== Proteome of Mycolicibacterium smegmatis cultures at 15 hours, with and without sub-inhibitory norfloxacin (1 to 278 of 1670) ==

Mycolicibacterium smegmatis mc²155, a fast-growing, non-pathogenic relative of the tuberculosis bacterium, was grown in Middlebrook 7H9 broth with glucose and Tween-80. Some cultures received a quarter of the minimum bactericidal concentration of norfloxacin 2.5 hours after inoculation. Norfloxacin is a fluoroquinolone that poisons DNA gyrase; in this study its killing was attributed mainly to a burst of ATP rather than to reactive oxygen species. Cleared cell lysates were collected at 15 hours, and treated and untreated cultures are combined here to describe the overall protein content.

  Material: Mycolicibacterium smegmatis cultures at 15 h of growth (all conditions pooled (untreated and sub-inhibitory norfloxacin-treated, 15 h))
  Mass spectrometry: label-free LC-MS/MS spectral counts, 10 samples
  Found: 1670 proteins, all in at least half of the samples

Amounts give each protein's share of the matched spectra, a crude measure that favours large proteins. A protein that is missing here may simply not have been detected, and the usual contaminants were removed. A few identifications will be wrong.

1. Co-chaperonin GroES (groES)	1.4%
2. Chaperonin GroEL 2 (groEL2)	1.2%
3. fatty acid synthase (MSMEG_4757)	1.2%
4. Elongation factor Tu (tuf)	0.92%
5. Aconitate hydratase A (acnA)	0.82%
6. alcohol dehydrogenase, iron-containing (MSMEG_6242)	0.68%
7. Chaperone protein DnaK (dnaK)	0.62%
8. acetyl-/propionyl-coenzyme A carboxylase alpha chain (MSMEG_1807)	0.58%
9. Glyceraldehyde-3-phosphate dehydrogenase (gapA)	0.58%
10. transketolase (tkt)	0.53%
11. Polyribonucleotide nucleotidyltransferase (pnp)	0.53%
12. Elongation factor Ts (tsf)	0.51%
13. fructose-bisphosphate aldolase class-I (MSMEG_3507)	0.49%
14. beta-ketoadipyl CoA thiolase (MSMEG_5273)	0.47%
15. Uncharacterized protein MSMEG_5790/MSMEI_5637 (MSMEG_5790)	0.45%
16. isocitrate lyase (aceA)	0.44%
17. S-adenosylmethionine synthase (metK)	0.43%
18. Trigger factor (tig)	0.43%
19. isocitrate dehydrogenase, NADP-dependent (MSMEG_1654)	0.43%
20. ribosomal protein L7/L12 (rplL)	0.42%
21. Small ribosomal subunit protein bS1 (rpsA)	0.42%
22. Phosphoenolpyruvate carboxykinase [GTP] (pckG)	0.42%
23. electron transfer flavoprotein, beta subunit (etfB)	0.42%
24. Enolase (eno)	0.4%
25. FHA domain protein (MSMEG_0035)	0.4%
26. Inositol-3-phosphate synthase (ino1)	0.4%
27. electron transfer flavoprotein, alpha subunit (etfA)	0.4%
28. peptidyl-prolyl cis-trans isomerase B (MSMEG_0024)	0.4%
29. Transaldolase (tal)	0.38%
30. Glutamine synthetase (glnA)	0.38%
31. ATP synthase subunit alpha (atpA)	0.38%
32. antigen 85-A (MSMEG_6398)	0.38%
33. Putative thiosulfate sulfurtransferase (MSMEG_5789)	0.38%
34. thiol peroxidase (MSMEG_3479)	0.38%
35. Chaperonin GroEL 1 (groEL1)	0.37%
36. Probable acetyl-CoA acetyltransferase (MSMEG_4920)	0.37%
37. Cell wall synthesis protein Wag31 (wag31)	0.37%
38. Broad-specificity linear acyl-CoA dehydrogenase FadE5 (fadE5)	0.35%
39. malate synthase G (glcB)	0.34%
40. Succinate--CoA ligase [ADP-forming] subunit beta (sucC)	0.34%
41. succinyl-CoA synthetase, alpha subunit (sucD)	0.34%
42. ATP synthase subunit beta (atpD)	0.33%
43. ferredoxin-dependent glutamate synthase 1 (MSMEG_6459)	0.32%
44. propionyl-CoA carboxylase beta chain (MSMEG_1813)	0.31%
45. putative 3-hydroxyacyl-CoA dehydrogenase (MSMEG_5720)	0.3%
46. Catalase-peroxidase 1 (katG1)	0.3%
47. Adenylate kinase (adk)	0.3%
48. Phosphoglycerate kinase (pgk)	0.29%
49. citrate synthase I (gltA)	0.29%
50. fumarate hydratase class II (MSMEG_5240)	0.28%
51. DNA-directed RNA polymerase subunit alpha (rpoA)	0.28%
52. 35 kDa protein (MSMEG_2695)	0.28%
53. 3-oxoacyl-[acyl-carrier-protein] synthase 1 (MSMEG_4327)	0.28%
54. universal stress protein family protein, putative (MSMEG_3811)	0.27%
55. Alkyl hydroperoxide reductase C (MSMEG_4891)	0.27%
56. dihydroxy-acid dehydratase (ilvD)	0.27%
57. DNA-directed RNA polymerase subunit beta (rpoB)	0.27%
58. Threonine synthase (thrC)	0.27%
59. Probable cold shock protein A (cspA)	0.26%
60. aminopeptidase N (pepN)	0.26%
61. HesB/YadR/YfhF family protein (MSMEG_4272)	0.25%
62. aspartate-semialdehyde dehydrogenase (asd)	0.25%
63. Meromycolate extension acyl carrier protein (acpM)	0.25%
64. 6-phosphogluconate dehydrogenase, decarboxylating (gnd)	0.25%
65. Aspartyl/glutamyl-tRNA(Asn/Gln) amidotransferase subunit B (gatB)	0.25%
66. metallopeptidase (MSMEG_0234)	0.24%
67. Acetaldehyde dehydrogenase 2 (mhpF)	0.24%
68. Transcription elongation factor GreA (greA)	0.24%
69. Ferredoxin (MSMEG_5122)	0.24%
70. Serine hydroxymethyltransferase (glyA)	0.24%
71. 3-methyl-2-oxobutanoate hydroxymethyltransferase (panB)	0.24%
72. 2-oxoglutarate dehydrogenase, E2 component, dihydrolipoamide succinyltransferase (sucB)	0.24%
73. Leucine--tRNA ligase (leuS)	0.23%
74. 3-bisphosphoglycerate-dependent	0.23%
75. Catalase-peroxidase 2 (katG2)	0.23%
76. branched-chain amino acid ABC transporter substrate-binding protein (MSMEG_3247)	0.22%
77. alanine and proline-rich secreted protein apa (MSMEG_3618)	0.22%
78. Acetyl-coenzyme A synthetase (acsA)	0.22%
79. 3-hydroxyacyl-CoA dehydrogenase (MSMEG_0216)	0.21%
80. NADP-dependent alcohol dehydrogenase C 1 (adhc1/adhC2)	0.21%
81. immunogenic protein MPT63 (MSMEG_5412)	0.21%
82. Glucose-6-phosphate isomerase (pgi)	0.21%
83. eptc-inducible aldehyde dehydrogenase (MSMEG_1543)	0.21%
84. glycerol dehydratase large subunit (MSMEG_1547)	0.21%
85. Uncharacterized protein MSMEG_6518/MSMEI_6344 (MSMEG_6518)	0.21%
86. 6-bisphosphatase	0.21%
87. monooxygenase (MSMEG_0702)	0.2%
88. putative acyl-CoA dehydrogenase (MSMEG_5199)	0.2%
89. glutamate binding protein (MSMEG_2727)	0.2%
90. NAD/mycothiol-dependent formaldehyde dehydrogenase (MSMEG_4340)	0.2%
91. Large ribosomal subunit protein uL1 (rplA)	0.2%
92. propionyl-CoA carboxylase beta chain (MSMEG_6391)	0.19%
93. co-chaperone GrpE (grpE)	0.19%
94. Malonyl CoA-acyl carrier protein transacylase (fabD)	0.19%
95. GMP reductase (guaB1)	0.19%
96. pyruvate carboxylase (pyc)	0.18%
97. DNA-directed RNA polymerase subunit beta' (rpoC)	0.18%
98. acetyl-CoA acetyltransferase (MSMEG_5721)	0.18%
99. ATP-dependent Clp protease ATP-binding subunit ClpC1 (clpC1)	0.18%
100. Formamidase (MSMEG_4367)	0.18%
101. Ribosome-recycling factor (frr)	0.18%
102. glycine dehydrogenase (gcvP)	0.18%
103. polyketide synthase (MSMEG_6392)	0.17%
104. Succinic semialdehyde dehydrogenase (MSMEG_0582)	0.17%
105. glutamyl-tRNA(Gln) amidotransferase subunit A (MSMEG_2365)	0.17%
106. succinate dehydrogenase, flavoprotein subunit (sdhA)	0.17%
107. sulfate-binding protein (MSMEG_4533)	0.17%
108. Protein translocase subunit SecA 1 (secA1)	0.17%
109. CsbD family protein (MSMEG_1950)	0.17%
110. Uncharacterized protein (MSMEG_5890)	0.17%
111. Multifunctional 2-oxoglutarate metabolism enzyme (kgd)	0.17%
112. sulfonate binding protein (MSMEG_0550)	0.17%
113. bifunctional purine biosynthesis protein PurH (purH)	0.16%
114. transcription termination factor Rho (rho)	0.16%
115. lipoprotein Lpps (MSMEG_0233)	0.16%
116. quinone oxidoreductase (MSMEG_3106)	0.16%
117. aldehyde dehydrogenase (NAD) family protein (MSMEG_1665)	0.16%
118. UDP-glucose 4-epimerase (MSMEG_6142)	0.16%
119. isoleucyl-tRNA synthetase (ileS)	0.16%
120. glycogen debranching enzyme GlgX (glgX)	0.16%
121. Long-chain-fatty-acid--AMP ligase FadD32 (fadD32)	0.16%
122. O-acetylhomoserine sulfhydrylase (MSMEG_1652)	0.16%
123. Large ribosomal subunit protein uL29 (rpmC)	0.15%
124. Glycosyl hydrolase family protein 3 (MSMEG_0361)	0.15%
125. Large ribosomal subunit protein uL10 (rplJ)	0.15%
126. thioredoxin-disulfide reductase (trxB)	0.15%
127. Primosomal protein (MSMEG_1684)	0.15%
128. coenzyme B12-dependent glycerol dehydrogenase small subunit (MSMEG_1546)	0.15%
129. ribose-phosphate pyrophosphokinase (MSMEG_5427)	0.15%
130. F420-dependent glucose-6-phosphate dehydrogenase (fgd)	0.15%
131. D-threitol-binding protein (thpA)	0.15%
132. Uncharacterized protein (MSMEG_4306)	0.15%
133. glycyl-tRNA synthetase (glyS)	0.15%
134. phenylalanyl-tRNA synthetase, beta subunit (pheT)	0.15%
135. Large ribosomal subunit protein bL9 (rplI)	0.15%
136. adenosylmethionine--8-amino-7-oxononanoate transaminase (MSMEG_2450)	0.15%
137. Uncharacterized protein MSMEG_2731/MSMEI_2664 (MSMEG_2731)	0.15%
138. taurine-pyruvate aminotransferase (MSMEG_1662)	0.15%
139. Glycogen accumulation regulator GarA (garA)	0.14%
140. Phosphoribosylaminoimidazole-succinocarboxamide synthase (purC)	0.14%
141. [NADP+] succinate-semialdehyde dehydrogenase (MSMEG_6452)	0.14%
142. methylmalonyl-CoA mutase large subunit (MSMEG_3159)	0.14%
143. peptide synthetase (MSMEG_0400)	0.14%
144. Aldo-keto reductase MSMEG_2407/MSMEI_2346 (MSMEG_2407)	0.14%
145. cystathionine beta-synthase (MSMEG_5270)	0.14%
146. Xylitol-binding protein (xypA)	0.14%
147. Nucleoid-associated protein EspR (MSMEG_6431)	0.14%
148. Single-stranded DNA-binding protein (ssb)	0.14%
149. 6-phosphogluconolactonase (pgl)	0.14%
150. transcriptional accessory protein (MSMEG_2839)	0.14%
151. Proline--tRNA ligase (proS)	0.14%
152. DNA topoisomerase 1 (topA)	0.14%
153. Uncharacterized protein (MSMEG_5770)	0.14%
154. Uncharacterized oxidoreductase MSMEG_1603/MSMEI_1564 (MSMEG_1603)	0.14%
155. Superoxide dismutase [Mn] (sodA)	0.13%
156. Pyridoxal 5'-phosphate synthase subunit PdxS (pdxS)	0.13%
157. Uncharacterized protein MSMEG_4692/MSMEI_4575 (MSMEG_4692)	0.13%
158. Small ribosomal subunit protein bS16 (rpsP)	0.13%
159. iron-dependent repressor IdeR (MSMEG_2750)	0.13%
160. Peptide chain release factor 2 (prfB)	0.13%
161. dihydrolipoamide dehydrogenase (lpdA)	0.13%
162. Beta sliding clamp (dnaN)	0.13%
163. putative thiosulfate sulfurtransferase (MSMEG_1809)	0.13%
164. sigma factor MysA (MSMEG_2758)	0.13%
165. short chain dehydrogenase (MSMEG_3619)	0.13%
166. Oxidoreductase, short chain dehydrogenase/reductase family protein (MSMEG_0372)	0.13%
167. DNA protection during starvation protein (dps)	0.13%
168. methylmalonyl-CoA mutase, small subunit (mutA)	0.13%
169. xylulokinase (xylB)	0.13%
170. Glycine cleavage system H protein (gcvH)	0.13%
171. beta-lactamase (MSMEG_2658)	0.13%
172. Ketol-acid reductoisomerase (NADP(+)) (ilvC)	0.13%
173. dihydrolipoamide dehydrogenase (MSMEG_1735)	0.13%
174. 3-isopropylmalate dehydratase, large subunit (leuC)	0.13%
175. GTP-binding protein YchF (ychF)	0.13%
176. dUTPase (MSMEG_5328)	0.13%
177. Pyridine nucleotide-disulphide oxidoreductase (MSMEG_1416)	0.13%
178. 2,3,4,5-tetrahydropyridine-2,6-dicarboxylate N-succinyltransferase (dapD)	0.13%
179. R3H domain-containing protein (MSMEG_6941)	0.13%
180. 2-isopropylmalate synthase (leuA)	0.13%
181. Delta3,5-delta2,4-dienoyl-CoA isomerase (MSMEG_6353)	0.13%
182. ATP synthase subunit b-delta (atpFH)	0.12%
183. phosphomethylpyrimidine kinase (MSMEG_0464)	0.12%
184. thioredoxin (trx)	0.12%
185. glyoxalase family protein (MSMEG_5680)	0.12%
186. Putative aminotransferase MSMEG_6286/MSMEI_6121 (MSMEG_6286)	0.12%
187. Integration host factor (mIHF)	0.12%
188. DUF3117 domain-containing protein (MSMEG_5081)	0.12%
189. Aromatic amino acid aminotransferase (pat)	0.12%
190. putative acyl-CoA dehydrogenase (MSMEG_0531)	0.12%
191. Diacylglycerol acyltransferase/mycolyltransferase Ag85B (fbpB)	0.12%
192. glucose-6-phosphate 1-dehydrogenase (zwf)	0.12%
193. O-succinylhomoserine sulfhydrylase (metZ)	0.12%
194. succinate dehydrogenase, iron-sulfur protein (sdhB)	0.12%
195. glutamine-hydrolyzing GMP synthase (MSMEG_1610)	0.12%
196. Nucleoside diphosphate kinase (ndk)	0.12%
197. triosephosphate isomerase (tpiA)	0.12%
198. Pyruvate dehydrogenase E1 component (aceE)	0.12%
199. Oxidoreductase, FAD-binding (MSMEG_5037)	0.12%
200. Peptidase S9 prolyl oligopeptidase catalytic domain-containing protein (MSMEG_2381)	0.12%
201. bifunctional HisA/TrpF protein (MSMEG_3209)	0.12%
202. phosphoserine aminotransferase, putative (MSMEG_5684)	0.12%
203. acyl-CoA dehydrogenase domain protein (MSMEG_6511)	0.12%
204. Bacterial proteasome activator (bpa)	0.12%
205. cysteine desulfurase (MSMEG_3125)	0.12%
206. acyl-CoA dehydrogenase domain protein (MSMEG_6512)	0.12%
207. UDP-galactopyranose mutase (glf)	0.12%
208. heparin-binding hemagglutinin (MSMEG_0919)	0.11%
209. Proteasome subunit alpha (prcA)	0.11%
210. protease 2 (MSMEG_5839)	0.11%
211. 3-Hydroxyacyl-CoA dehydrogenase (MSMEG_5183)	0.11%
212. Glutamate-1-semialdehyde 2,1-aminomutase (hemL)	0.11%
213. Ribonucleoside-diphosphate reductase subunit beta (MSMEG_1033)	0.11%
214. phosphate ABC transporter, phosphate-binding protein PstS (pstS)	0.11%
215. extracellular solute-binding protein, family protein 5, putative (MSMEG_0643)	0.11%
216. ABC-type amino acid transport system, secreted component (MSMEG_3235)	0.11%
217. Small ribosomal subunit protein uS5 (rpsE)	0.11%
218. isochorismatase hydrolase (MSMEG_4976)	0.11%
219. Adenylosuccinate synthetase (purA)	0.11%
220. inosine-5'-monophosphate dehydrogenase (guaB)	0.11%
221. 1,4-dihydroxy-2-naphthoyl-CoA synthase (menB)	0.11%
222. putative peroxisomal multifunctional enzyme type 2 (MSMEG_5943)	0.11%
223. ribose 5-phosphate isomerase (MSMEG_4684)	0.11%
224. methionine synthase (metH)	0.11%
225. linear gramicidin synthetase subunit D (MSMEG_0402)	0.11%
226. glycine cleavage system T protein (gcvT)	0.11%
227. glutamate decarboxylase (MSMEG_1574)	0.11%
228. putative secreted protein (MSMEG_3493)	0.11%
229. MSMEG_2136	0.11%
230. ATP synthase epsilon chain (atpC)	0.11%
231. ESAT-6-like protein EsxB (esxB)	0.11%
232. 3-oxoacyl-[acyl-carrier-protein] synthase 2 (MSMEG_4328)	0.11%
233. integral membrane protein (MSMEG_6783)	0.11%
234. glyoxalase/bleomycin resistance protein/dioxygenase (MSMEG_4313)	0.11%
235. glutamate synthase, small subunit (MSMEG_6458)	0.11%
236. acyl-CoA oxidase (MSMEG_4474)	0.11%
237. cell division protein FtsZ (ftsZ)	0.11%
238. acetyl-CoA acetyltransferase (MSMEG_6008)	0.11%
239. methoxy mycolic acid synthase 1 (MSMEG_0913)	0.11%
240. ATP-binding protein (MSMEG_1934)	0.11%
241. Luciferase-like domain-containing protein (MSMEG_5715)	0.11%
242. Small ribosomal subunit protein uS10 (rpsJ)	0.11%
243. conserved domain protein (MSMEG_1951)	0.11%
244. Small ribosomal subunit protein uS9 (rpsI)	0.11%
245. peptidase M20 (MSMEG_4200)	0.1%
246. Trehalase (MSMEG_4535)	0.1%
247. transcription antitermination protein NusG (MSMEG_1345)	0.1%
248. endoglucanase A (MSMEG_6752)	0.1%
249. Glucose-6-phosphate 1-dehydrogenase (zwf)	0.1%
250. phosphoribosylaminoimidazole carboxylase, ATPase subunit (purK)	0.1%
251. OsmC-like protein (MSMEG_2421)	0.1%
252. modulator of DNA gyrase (MSMEG_4464)	0.1%
253. Large ribosomal subunit protein uL5 (rplE)	0.1%
254. pyridine nucleotide-disulphide oxidoreductase family protein (MSMEG_2611)	0.1%
255. Putative S-adenosyl-L-methionine-dependent methyltransferase MSMEG_0614/MSMEI_0598 (MSMEG_0614/MSMEG_1479/MSMEG_1481)	0.1%
256. Lipoprotein (MSMEG_3058)	0.1%
257. Haemophore haem-binding domain-containing protein (MSMEG_0243)	0.1%
258. ATP synthase gamma chain (atpG)	0.099%
259. Hydrolase (MSMEG_3810)	0.099%
260. Large ribosomal subunit protein uL4 (rplD)	0.099%
261. Ferritin-like domain-containing protein (MSMEG_3419)	0.099%
262. Branched-chain-amino-acid aminotransferase (ilvE)	0.099%
263. iron-sulfur cluster-binding protein (MSMEG_0690)	0.098%
264. methylmalonyl-CoA epimerase (mce)	0.098%
265. Large ribosomal subunit protein bL21 (rplU)	0.097%
266. Glutamate--tRNA ligase (gltX)	0.097%
267. glutathione peroxidase family protein (MSMEG_5837)	0.096%
268. NAD-dependent malic enzyme (MSMEG_5055)	0.096%
269. Small ribosomal subunit protein uS13 (rpsM)	0.096%
270. Small ribosomal subunit protein bS6 (rpsF)	0.096%
271. Hydrolase, alpha/beta fold family protein (MSMEG_4295)	0.095%
272. sorbitol dehydrogenase (MSMEG_3605)	0.095%
273. MSMEG_3864	0.094%
274. Bifunctional protein FolD (folD)	0.094%
275. Anthranilate synthase component 1 (trpE)	0.094%
276. Proteasome subunit beta (prcB)	0.093%
277. Indole-3-glycerol phosphate synthase (trpC)	0.093%
278. Putative ligase MSMEG_5435/MSMEI_5285 (MSMEG_5435)	0.093%

The chaperonins GroES and GroEL2, elongation factor Tu and glycolytic enzymes sit near the top, as expected for growing bacteria. Enzymes of the TCA cycle and glyoxylate shunt (aconitase, isocitrate lyase, malate synthase, NADP-isocitrate dehydrogenase) and GTP-dependent phosphoenolpyruvate carboxykinase are also prominent. Values are each protein's share of total spectral counts, not absolute amounts. Spectral counts favour large proteins such as the multidomain fatty acid synthase, and the list mixes treated and untreated cells.